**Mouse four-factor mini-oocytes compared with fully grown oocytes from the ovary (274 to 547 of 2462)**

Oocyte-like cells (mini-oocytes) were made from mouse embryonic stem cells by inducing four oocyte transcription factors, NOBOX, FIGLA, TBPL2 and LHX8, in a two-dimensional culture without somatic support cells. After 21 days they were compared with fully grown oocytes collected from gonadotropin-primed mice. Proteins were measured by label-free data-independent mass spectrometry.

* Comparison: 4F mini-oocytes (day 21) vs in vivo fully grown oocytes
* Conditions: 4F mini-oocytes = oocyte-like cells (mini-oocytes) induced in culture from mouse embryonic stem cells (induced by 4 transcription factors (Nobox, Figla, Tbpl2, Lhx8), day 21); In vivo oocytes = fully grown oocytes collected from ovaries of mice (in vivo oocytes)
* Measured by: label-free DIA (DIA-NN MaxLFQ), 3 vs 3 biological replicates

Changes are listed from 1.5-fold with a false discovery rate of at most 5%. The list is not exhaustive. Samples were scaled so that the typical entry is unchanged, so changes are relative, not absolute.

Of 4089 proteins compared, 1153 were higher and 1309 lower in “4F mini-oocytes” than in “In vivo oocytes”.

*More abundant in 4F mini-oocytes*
Beta-gamma crystallin domain containing 3 (Crybg3): 6×, 3/3 agree, q=1e-05; Cytosolic endo-beta-N-acetylglucosaminidase (Engase): 6×, 3/3 agree, q=2e-06; Iron-sulfur cluster assembly 2 homolog, mitochondrial (Isca2): 6×, 3/3 agree, q=1e-06; Aminoacylase-1 (Acy1): 5.8×, 3/3 agree, q=1e-05; KH domain-containing, RNA-binding, signal transduction-associated protein 3 (Khdrbs3): 5.8×, 3/3 agree, q=2e-05; Cyclin-dependent kinase inhibitor 1B (Cdkn1b): 5.8×, 3/3 agree, q=3e-06; Zona pellucida sperm-binding protein 3 (Zp3): 5.8×, 3/3 agree, q=5e-05; Phosphatase and actin regulator 4 (Phactr4): 5.8×, 3/3 agree, q=3e-05; Unconventional myosin-IXa (Myo9a): 5.7×, 3/3 agree, q=8e-06; CD9 antigen (Cd9): 5.7×, 3/3 agree, q=5e-05; Son DNA binding protein (Son): 5.6×, 3/3 agree, q=1e-06.
2,4-dienoyl-CoA reductase [(3E)-enoyl-CoA-producing], mitochondrial (Decr1): 5.6×, 3/3 agree, q=2e-06; Palmitoyl-protein thioesterase 1 (Ppt1): 5.6×, 3/3 agree, q=1e-05; Zinc finger protein RFP (Trim27): 5.6×, 3/3 agree, q=1e-06; WW domain-binding protein 11 (Wbp11): 5.5×, 3/3 agree, q=5e-06; DnaJ homolog subfamily C member 21 (Dnajc21): 5.5×, 3/3 agree, q=2e-05; Farnesyl pyrophosphate synthase (Fdps): 5.5×, 3/3 agree, q=3e-06; Beta-1,4 N-acetylgalactosaminyltransferase 2 (B4galnt2): 5.5×, 3/3 agree, q=7e-06; ADP-ribosylation factor-binding protein GGA2 (Gga2): 5.4×, 3/3 agree, q=8e-06; Kelch-like protein 22 (Klhl22): 5.4×, 3/3 agree, q=4e-06; High mobility group box 1 (Hmgb1): 5.4×, 3/3 agree, q=2e-06; Protein dpy-30 homolog (Dpy30): 5.3×, 3/3 agree, q=1e-05.
Acylglycerol kinase, mitochondrial (Agk): 5.3×, 3/3 agree, q=2e-06; TGF-beta receptor type-1 (Tgfbr1): 5.3×, 3/3 agree, q=5e-05; RING finger protein 11 (Rnf11): 5.3×, 3/3 agree, q=1e-06; Serine/threonine-protein kinase PRP4 homolog (Prp4k): 5.3×, 3/3 agree, q=1e-05; Cell division cycle 5-like protein (Cdc5l): 5.3×, 3/3 agree, q=4e-06; Alpha/beta-tubulin-N-acetyltransferase 9 (Nat9): 5.3×, 3/3 agree, q=0.0007; Cdc42 effector protein 4 (Cdc42ep4): 5.3×, 3/3 agree, q=1e-05; Integrator complex subunit 1 (Ints1): 5.2×, 3/3 agree, q=7e-05; Uveal autoantigen with coiled-coil domains and ankyrin repeats (Uaca): 5.2×, 3/3 agree, q=7e-06; Mitochondrial pyruvate carrier 2 (Mpc2): 5.2×, 3/3 agree, q=0.0004; 2-oxoadipate dehydrogenase complex component E1 (Dhtkd1): 5.2×, 3/3 agree, q=2e-06.
Growth factor receptor-bound protein 10 (Grb10): 5.2×, 3/3 agree, q=6e-06; Methylosome protein WDR77 (Wdr77): 5.2×, 3/3 agree, q=2e-06; Small ribosomal subunit protein eS19 (Rps19): 5.2×, 3/3 agree, q=2e-05; NADH-ubiquinone oxidoreductase chain 4 (Mtnd4): 5.2×, 3/3 agree, q=3e-05; tRNA (cytosine(72)-C(5))-methyltransferase NSUN6 (Nsun6): 5.2×, 3/3 agree, q=5e-06; Interferon regulatory factor 3 (Irf3): 5.2×, 3/3 agree, q=3e-05; Heterogeneous nuclear ribonucleoprotein M (Hnrnpm): 5.2×, 3/3 agree, q=1e-05; RNA-binding protein 39 (Rbm39): 5.1×, 3/3 agree, q=3e-06; Small ribosomal subunit protein uS3m (Mrps24): 5.1×, 3/3 agree, q=6e-06; Host cell factor 1 (Hcfc1): 5.1×, 3/3 agree, q=2e-06; rRNA 2'-O-methyltransferase fibrillarin (Fbl): 5.1×, 3/3 agree, q=1e-05.
PDZ and LIM domain protein 5 (Pdlim5): 5.1×, 3/3 agree, q=7e-06; Signal recognition particle 14 kDa protein (Srp14): 5.1×, 3/3 agree, q=9e-06; Triacylglycerol hydrolase DDHD2 (Ddhd2): 5.1×, 3/3 agree, q=4e-06; Sulfide:quinone oxidoreductase, mitochondrial (Sqor): 5.1×, 3/3 agree, q=0.0002; DDHD domain containing 1 (Ddhd1): 5×, 3/3 agree, q=9e-06; DNA-directed RNA polymerases I, II, and III subunit RPABC3 (Polr2h): 5×, 3/3 agree, q=9e-05; Probable ATP-dependent RNA helicase DDX20 (Ddx20): 5×, 3/3 agree, q=6e-06; Ribosomal L1 domain-containing protein 1 (Rsl1d1): 5×, 3/3 agree, q=6e-06; Sodium/hydrogen exchanger 8 (Slc9a8): 4.9×, 3/3 agree, q=0.0001; Switch-associated protein 70 (Swap70): 4.9×, 3/3 agree, q=3e-05; Caprin-1 (Caprin1): 4.9×, 3/3 agree, q=3e-06.
Serine/threonine-protein kinase Nek1 (Nek1): 4.9×, 3/3 agree, q=1e-06; Poly(A) polymerase alpha (Papola): 4.8×, 3/3 agree, q=8e-06; Exosome complex exonuclease RRP44 (Dis3): 4.8×, 3/3 agree, q=7e-05; Small ribosomal subunit protein eS1 (Rps3a): 4.8×, 3/3 agree, q=0.001; Cytoskeleton-associated protein 4 (Ckap4): 4.8×, 3/3 agree, q=8e-06; Transducin beta-like protein 2 (Tbl2): 4.8×, 3/3 agree, q=0.005; Cytoplasmic polyadenylation element binding protein 3 (Cpeb3): 4.8×, 3/3 agree, q=5e-05; Large ribosomal subunit protein bL28m (Mrpl28): 4.8×, 3/3 agree, q=1e-06; Netrin receptor UNC5C (Unc5c): 4.8×, 3/3 agree, q=0.0004; Transformation/transcription domain-associated protein (Trrap): 4.7×, 3/3 agree, q=4e-05; Protein O-GlcNAcase (Oga): 4.7×, 3/3 agree, q=5e-06.
Bis(5'-adenosyl)-triphosphatase enpp4 (Enpp4): 4.7×, 3/3 agree, q=2e-06; CLIP-associating protein 2 (Clasp2): 4.7×, 3/3 agree, q=2e-06; Glutamyl-tRNA(Gln) amidotransferase subunit A, mitochondrial (Qrsl1): 4.7×, 3/3 agree, q=2e-06; Sideroflexin-1 (Sfxn1): 4.7×, 3/3 agree, q=2e-05; Cadherin-3 (Cdh3): 4.7×, 3/3 agree, q=2e-06; Regulator of chromosome condensation (Rcc1): 4.6×, 3/3 agree, q=4e-05; Serine/arginine-rich splicing factor 7 (Srsf7): 4.6×, 2/2 agree, q=0.0002; Pleckstrin homology domain-containing family H member 1 (Plekhh1): 4.6×, 3/3 agree, q=0.02; DNA-directed RNA polymerase II subunit GRINL1A (Polr2m): 4.6×, 3/3 agree, q=0.007; Tyrosine--tRNA ligase, cytoplasmic (Yars1): 4.6×, 3/3 agree, q=4e-06; Probable ATP-dependent RNA helicase DDX17 (Ddx17): 4.6×, 3/3 agree, q=2e-05.
Treacle protein (Tcof1): 4.6×, 3/3 agree, q=1e-05; Protein Shroom3 (Shroom3): 4.6×, 3/3 agree, q=9e-05; Ezrin (Ezr): 4.6×, 3/3 agree, q=2e-05; Pyruvate dehydrogenase E1 component subunit alpha, testis-specific form, mitochondrial (Pdha2): 4.6×, 3/3 agree, q=7e-05; Glutathione S-transferase Mu 2 (Gstm2): 4.6×, 3/3 agree, q=1e-05; Midasin (Mdn1): 4.6×, 3/3 agree, q=1e-06; Myocardin-related transcription factor B (Mrtfb): 4.5×, 3/3 agree, q=0.0005; Small ribosomal subunit protein mS35 (Mrps35): 4.5×, 3/3 agree, q=2e-05; Kalirin (Kalrn): 4.5×, 3/3 agree, q=7e-06; Mitogen-activated protein kinase kinase kinase 4 (Map3k4): 4.5×, 3/3 agree, q=2e-06; U4/U6 small nuclear ribonucleoprotein Prp3 (Prpf3): 4.4×, 3/3 agree, q=6e-06.
Fructose-bisphosphate aldolase C (Aldoc): 4.4×, 3/3 agree, q=4e-05; Annexin A11 (Anxa11): 4.4×, 3/3 agree, q=3e-06; Testis-specific gene 10 protein (Tsga10): 4.4×, 3/3 agree, q=1e-05; Synapse-associated protein 1 (Syap1): 4.4×, 3/3 agree, q=7e-06; Argininosuccinate lyase (Asl): 4.4×, 3/3 agree, q=2e-05; Regulation of nuclear pre-mRNA domain-containing protein 1A (Rprd1a): 4.4×, 3/3 agree, q=5e-06; Ubiquitin carboxyl-terminal hydrolase 39 (Usp39): 4.4×, 3/3 agree, q=1e-06; thioredoxin-disulfide reductase (NADPH) (Txnrd2): 4.4×, 3/3 agree, q=1e-05; Carboxypeptidase D (Cpd): 4.4×, 3/3 agree, q=3e-05; Protein PRRC1 (Prrc1): 4.4×, 3/3 agree, q=2e-06; NACHT, LRR and PYD domains-containing protein 4C (Nlrp4c): 4.3×, 3/3 agree, q=6e-06.
Rab GTPase-binding effector protein 1 (Rabep1): 4.3×, 3/3 agree, q=1e-06; Serine/threonine-protein kinase B-raf (Braf): 4.3×, 3/3 agree, q=7e-06; 7-dehydrocholesterol reductase (Dhcr7): 4.3×, 3/3 agree, q=1e-05; Protein Daple (Ccdc88c): 4.3×, 3/3 agree, q=2e-06; ATP-dependent RNA helicase DDX42 (Ddx42): 4.3×, 3/3 agree, q=5e-06; Alpha-mannosidase 2 (Man2a1): 4.3×, 3/3 agree, q=2e-06; A kinase anchor protein 11 (Akap11): 4.3×, 3/3 agree, q=2e-06; Myotrophin (Mtpn): 4.3×, 3/3 agree, q=0.001; Apoptotic chromatin condensation inducer in the nucleus (Acin1): 4.3×, 3/3 agree, q=8e-05; Ribosomal RNA small subunit methyltransferase NEP1 (Emg1): 4.3×, 3/3 agree, q=0.0001; Protein RCC2 (Rcc2): 4.2×, 3/3 agree, q=7e-06.
Serine/threonine-protein phosphatase 4 regulatory subunit 3A (Ppp4r3a): 4.2×, 3/3 agree, q=6e-05; Ferrochelatase, mitochondrial (Fech): 4.2×, 3/3 agree, q=0.0008; E3 ubiquitin-protein ligase TRIM71 (Trim71): 4.2×, 3/3 agree, q=2e-06; Glutamine amidotransferase-like class 1 domain-containing protein 1 (Gatd1): 4.2×, 3/3 agree, q=5e-06; Mitochondrial chaperone BCS1 (Bcs1l): 4.2×, 3/3 agree, q=1e-06; Splicing regulatory glutamine/lysine-rich protein 1 (Srek1): 4.2×, 3/3 agree, q=0.0001.

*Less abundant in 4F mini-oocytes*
Prostaglandin reductase 1 (Ptgr1): 8.4×, 3/3 agree, q=1e-06; Peptidyl-prolyl cis-trans isomerase (Pin1rt1): 8.4×, 3/3 agree, q=1e-06; B-lymphocyte antigen CD20 (Ms4a1): 8.4×, 3/3 agree, q=0.0002; Rabphilin-3A (Rph3a): 8.2×, 3/3 agree, q=0.02; Nucleoplasmin-2 (Npm2): 8.2×, 3/3 agree, q=1e-06; Kelch repeat and BTB (POZ) domain containing 7 (Kbtbd7): 8.2×, 3/3 agree, q=1e-06; Tubulin alpha-1C chain (Tuba1c): 8.1×, 3/3 agree, q=2e-06; Thiol methyltransferase 1A3 (Tmt1a3): 8.1×, 3/3 agree, q=7e-07; Beta-secretase 2 (Bace2): 8.1×, 3/3 agree, q=7e-05; ubiquitinyl hydrolase 1 (Otub2): 8×, 3/3 agree, q=2e-06; 2'-5' oligoadenylate synthetase 1E (Oas1e): 8×, 3/3 agree, q=6e-07; DNA-directed RNA polymerase II subunit RPB7 (Polr2g): 7.9×, 3/3 agree, q=4e-07; E3 ubiquitin-protein ligase Trim36 (Trim36): 7.9×, 3/3 agree, q=5e-06; Inositol 1,4,5-trisphosphate-gated calcium channel ITPR1 (Itpr1): 7.9×, 3/3 agree, q=1e-06; CDP-diacylglycerol--glycerol-3-phosphate 3-phosphatidyltransferase, mitochondrial (Pgs1): 7.7×, 3/3 agree, q=2e-07; Epidermal growth factor receptor kinase substrate 8 (Eps8): 7.7×, 3/3 agree, q=7e-06; Phospholipase D1 (Pld1): 7.7×, 3/3 agree, q=2e-06; Protein FAM177A1 (Fam177a1): 7.7×, 3/3 agree, q=3e-07; Inositol-3-phosphate synthase 1 (Isyna1): 7.6×, 3/3 agree, q=5e-05; Dual specificity testis-specific protein kinase 2 (Tesk2): 7.6×, 3/3 agree, q=2e-06; Chromodomain-helicase-DNA-binding protein 9 (Chd9): 7.6×, 3/3 agree, q=2e-06; Transforming, acidic coiled-coil containing protein 2 (Tacc2): 7.5×, 3/3 agree, q=6e-07; Cyclin-dependent kinases regulatory subunit 2 (Cks2): 7.5×, 3/3 agree, q=1e-05; Glutathione peroxidase 3 (Gpx3): 7.5×, 3/3 agree, q=5e-06; calcium/calmodulin-dependent protein kinase (Camk2g): 7.5×, 2/2 agree, q=2e-06.
DNA topoisomerase 2-alpha (Top2a): 7.5×, 3/3 agree, q=7e-06; ADP/ATP translocase 2 (Slc25a5): 7.4×, 3/3 agree, q=4e-06; Ligand of Numb protein X 2 (Lnx2): 7.3×, 3/3 agree, q=2e-06; Inositol oxygenase (Miox): 7.3×, 3/3 agree, q=1e-06; NACHT, LRR and PYD domains-containing protein 4F (Nlrp4f): 7.3×, 3/3 agree, q=4e-07; Gap junction alpha-4 protein (Gja4): 7.2×, 3/3 agree, q=7e-05; Gamma-glutamylcyclotransferase (Ggct): 7.2×, 3/3 agree, q=1e-06; Autophagy protein 5 (Atg5): 7.1×, 3/3 agree, q=7e-07; Ras-related protein Rab-35 (Rab35): 7.1×, 3/3 agree, q=4e-06; Small G protein signaling modulator 1 (Sgsm1): 7×, 3/3 agree, q=7e-06; Ras-related protein Rab-27A (Rab27a): 7×, 3/3 agree, q=2e-06; Methylthioribulose-1-phosphate dehydratase (Apip): 7×, 3/3 agree, q=0.0001; Protein AMN1 homolog (Amn1): 6.9×, 3/3 agree, q=1e-06; von Willebrand factor A domain-containing protein 2 (Vwa2): 6.9×, 2/2 agree, q=0.0005; Monocarboxylate transporter 1 (Slc16a1): 6.8×, 3/3 agree, q=1e-05; DNA-binding protein SATB1 (Satb1): 6.8×, 2/2 agree, q=7e-06; PMS1 homolog 1, mismatch repair system component (Pms1): 6.8×, 3/3 agree, q=0.006; BTB domain containing 10 (Btbd10): 6.7×, 2/2 agree, q=2e-05; DNA repair and recombination protein RAD54B (Rad54b): 6.6×, 3/3 agree, q=4e-06; Ras-related GTP-binding protein C (Rragc): 6.4×, 3/3 agree, q=2e-05; Ubiquitin-conjugating enzyme E2 R1 (Cdc34): 6.4×, 3/3 agree, q=7e-05; Lysine-specific demethylase 2B (Kdm2b): 6.3×, 3/3 agree, q=2e-05; S-phase kinase-associated protein 1 (Skp1): 6.3×, 3/3 agree, q=5e-06; Superoxide dismutase [Cu-Zn] (Sod1): 6.3×, 3/3 agree, q=1e-06; CXXC motif containing zinc binding protein (Czib): 6.3×, 3/3 agree, q=7e-07.
Myomesin 2 (Myom2): 6.2×, 3/3 agree, q=3e-06; Spermidine synthase (Srm): 6.2×, 2/2 agree, q=4e-06; Cytohesin-3 (Cyth3): 6.1×, 3/3 agree, q=0.0001; RB1-inducible coiled-coil protein 1 (Rb1cc1): 6.1×, 3/3 agree, q=7e-06; ADP-ribose glycohydrolase OARD1 (Oard1): 6.1×, 3/3 agree, q=8e-06; Immunoglobulin superfamily member 3 (Igsf3): 6.1×, 3/3 agree, q=2e-06; Protein DPCD (Dpcd): 6×, 3/3 agree, q=7e-06; Unconventional myosin-Va (Myo5c): 6×, 2/2 agree, q=0.0009; Fatty acyl-CoA reductase 1 (Far1): 6×, 3/3 agree, q=1e-06; 26S proteasome non-ATPase regulatory subunit 9 (Psmd9): 5.9×, 3/3 agree, q=5e-06; Retinol dehydrogenase 11 (Rdh11): 5.9×, 3/3 agree, q=9e-06; Cytospin-A (Specc1l): 5.9×, 3/3 agree, q=5e-06; Transcription factor E2F4 (E2f4): 5.8×, 2/2 agree, q=3e-05; WW domain-binding protein 2 (Wbp2): 5.8×, 3/3 agree, q=2e-05; F-box and WD-40 domain protein 24 (Fbxw24): 5.7×, 3/3 agree, q=2e-06; Thymidylate synthase (Tyms): 5.7×, 3/3 agree, q=1e-05; Cytochrome c oxidase subunit 7A2, mitochondrial (Cox7a2): 5.6×, 3/3 agree, q=0.0004; Proteasome subunit alpha type-7 (Psma7): 5.6×, 3/3 agree, q=5e-06; Unconventional myosin-Ic (Myo1c): 5.6×, 3/3 agree, q=5e-06; Endoplasmic reticulum oxidoreductase 1 beta (Ero1b): 5.6×, 3/3 agree, q=7e-06; Surfeit locus protein 4 (Surf4): 5.6×, 3/3 agree, q=8e-06; Taperin (Tprn): 5.5×, 3/3 agree, q=6e-06; U7 snRNA-associated Sm-like protein LSm10 (Lsm10): 5.5×, 3/3 agree, q=1e-05; Glucosamine-6-phosphate deaminase 2 (Gnpda2): 5.5×, 3/3 agree, q=2e-06; UV radiation resistance-associated protein (Uvrag): 5.5×, 3/3 agree, q=4e-06.
Histone-lysine N-methyltransferase, H3 lysine-36 specific (Nsd1): 5.5×, 2/2 agree, q=0.0005; Synaptotagmin-7 (Syt7): 5.5×, 3/3 agree, q=2e-05; RUN and FYVE domain-containing protein 1 (Rufy1): 5.4×, 3/3 agree, q=7e-07; AP-1 complex subunit mu-2 (Ap1m2): 5.4×, 3/3 agree, q=7e-07; DNA repair protein SWI5 homolog (Swi5): 5.4×, 3/3 agree, q=5e-06; Protein phosphatase methylesterase 1 (Ppme1): 5.3×, 3/3 agree, q=1e-06; Serine/threonine-protein phosphatase with EF-hands 1 (Ppef1): 5.3×, 2/2 agree, q=3e-05; Leucine-rich repeat-containing protein 59 (Lrrc59): 5.3×, 3/3 agree, q=2e-06; Oxaloacetate tautomerase Fahd2a, mitochondrial (Fahd2a): 5.3×, 3/3 agree, q=3e-06; Glutathione peroxidase 6 (Gpx6): 5.3×, 3/3 agree, q=8e-06; N-alpha-acetyltransferase 30 (Naa30): 5.3×, 3/3 agree, q=1e-05; Ninein (Nin): 5.3×, 3/3 agree, q=6e-06; N-acetylaspartylglutamate synthase A (Rimkla): 5.2×, 3/3 agree, q=1e-05; Thiopurine S-methyltransferase (Tpmt): 5.2×, 3/3 agree, q=6e-06; Protein FAM151A (Fam151a): 5.2×, 3/3 agree, q=8e-06; UDP-glucose 6-dehydrogenase (Ugdh): 5.2×, 3/3 agree, q=2e-06; Cytosolic phospholipase A2 gamma (Pla2g4c): 5.2×, 3/3 agree, q=6e-07; Complement decay-accelerating factor transmembrane isoform (Cd55b): 5.2×, 2/2 agree, q=0.0001; PITH domain-containing protein 1 (Pithd1): 5.2×, 3/3 agree, q=1e-05; Transmembrane emp24 domain-containing protein 9 (Tmed9): 5.1×, 3/3 agree, q=9e-05; DNA-directed RNA polymerase II subunit RPB4 (Polr2d): 5.1×, 3/3 agree, q=9e-06; Ubiquitin-associated domain-containing protein 2 (Ubac2): 5.1×, 3/3 agree, q=9e-06; Ubiquitin-conjugating enzyme E2 G1 (Ube2g1): 5.1×, 3/3 agree, q=2e-06; PRAME like 15 (Pramel15): 5×, 3/3 agree, q=9e-06; ATP synthase peripheral stalk subunit OSCP, mitochondrial (Atp5po): 5×, 3/3 agree, q=6e-06.
Adhesion G-protein coupled receptor G1 (Adgrg1): 5×, 3/3 agree, q=0.0004; GDP-mannose 4,6 dehydratase (Gmds): 5×, 3/3 agree, q=4e-06; Syntaxin-4 (Stx4): 5×, 3/3 agree, q=2e-05; G2 and S phase-expressed protein 1 (Gtse1): 5×, 3/3 agree, q=2e-06; 14-3-3 protein gamma (Ywhag): 5×, 3/3 agree, q=1e-06; Transducin-like enhancer protein 6 (Tle6): 4.9×, 3/3 agree, q=2e-06; Proteasome inhibitor PI31 subunit (Psmf1): 4.9×, 3/3 agree, q=2e-06; Flavin-containing monooxygenase 5 (Fmo5): 4.9×, 3/3 agree, q=7e-06; Centrosomal protein of 164 kDa (Cep164): 4.9×, 3/3 agree, q=3e-05; Mitochondrial dicarboxylate carrier (Slc25a10): 4.8×, 3/3 agree, q=0.002; Ret finger protein-like 4A (Rfpl4a): 4.8×, 3/3 agree, q=3e-05; SHC SH2 domain-binding protein 1 (Shcbp1): 4.8×, 3/3 agree, q=2e-06; Protein ZAR1-like (Zar1l): 4.8×, 2/2 agree, q=0.0002; Solute carrier family 25 member 3 (Slc25a3): 4.8×, 3/3 agree, q=9e-07; Tyrosine-protein kinase STYK1 (Styk1): 4.8×, 3/3 agree, q=3e-06; NACHT, LRR and PYD domains-containing protein 4E (Nlrp4e): 4.8×, 3/3 agree, q=1e-06; Alpha-adducin (Add1): 4.8×, 3/3 agree, q=2e-06.

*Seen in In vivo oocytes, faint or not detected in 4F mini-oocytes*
BICD family-like cargo adapter 2 (Bicdl2): 3/3 replicates; PRAME like 26 (Pramel26): 3/3 replicates; FIGNL1-interacting regulator of recombination and mitosis (Firrm): 3/3 replicates; Nucleolar and spindle-associated protein 1 (Nusap1): 3/3 replicates; ADAMTS-like protein 1 (Adamtsl1): 3/3 replicates; Anti-Muellerian hormone type-2 receptor (Amhr2): 3/3 replicates; Plexin-A2 (Plxna2): 3/3 replicates; Alpha-1B-glycoprotein (A1bg): 3/3 replicates; M-phase inducer phosphatase 2 (Cdc25b): 3/3 replicates; 5'-AMP-activated protein kinase subunit beta-1 (Prkab1): 3/3 replicates; Protein wntless homolog (Wls): 3/3 replicates; Anillin (Anln): 3/3 replicates; Kelch-like protein 18 (Klhl18): 3/3 replicates; Bcl-2-like protein 10 (Bcl2l10): 3/3 replicates; Flavin-containing monooxygenase 3 (Fmo3): 3/3 replicates; Cleavage and polyadenylation specificity factor subunit 4 (Cpsf4l): 3/3 replicates; StAR-related lipid transfer protein 13 (Stard13): 3/3 replicates; Ubiquitin carboxyl-terminal hydrolase 54 (Usp54): 3/3 replicates; Plexin-B1 (Plxnb1): 3/3 replicates; Villin-like protein (Vill): 3/3 replicates; Oxidative stress-responsive serine-rich protein 1 (Oser1): 3/3 replicates; Endothelin-converting enzyme 1 (Ece1): 3/3 replicates; Haptoglobin (Hp): 3/3 replicates; Differentially expressed in FDCP 6 (Def6): 3/3 replicates; Rieske domain-containing protein (Rfesd): 3/3 replicates; Ras-related protein Rab-33A (Rab33a): 3/3 replicates; Axin-2 (Axin2): 3/3 replicates; Cadherin-2 (Cdh2): 3/3 replicates; Homeobox protein GBX-2 (Gbx2): 3/3 replicates; Protein EOLA1 (Eola1): 3/3 replicates.
Kelch-like protein 2 (Klhl2): 3/3 replicates; Nedd4 family interacting protein 1 (Ndfip1): 3/3 replicates; Leucine-rich repeat-containing G-protein coupled receptor 6 (Lgr6): 3/3 replicates; Low-density lipoprotein receptor-related protein (Lrp6): 3/3 replicates; Aurora kinase A (Aurka): 3/3 replicates; NAC-alpha domain-containing protein 1 (Nacad): 3/3 replicates; Solute carrier family 26 member 9 (Slc26a9): 3/3 replicates; Tyrosine-protein kinase JAK2 (Jak2): 3/3 replicates; U7 snRNA-associated Sm-like protein LSm11 (Lsm11): 3/3 replicates; DNA-directed DNA/RNA polymerase mu (Polm): 3/3 replicates; Ring finger protein 113A2 (Rnf113a2): 3/3 replicates.